## 15-HETrE

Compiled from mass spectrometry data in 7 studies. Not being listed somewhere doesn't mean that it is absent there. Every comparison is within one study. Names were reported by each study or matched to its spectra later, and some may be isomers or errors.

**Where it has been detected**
- blood serum (Mus musculus) [3 studies]
- blood plasma (Homo sapiens) [2 studies]
- liver (Homo sapiens) [1 study]
- heart (Mus musculus) [1 study]
- blood plasma (Mus musculus) [1 study]

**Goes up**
- coconut oil high-fat diet vs chow diet, in blood plasma of male C57BL/6N mice fed for 24 weeks: 2.9-fold (n=4)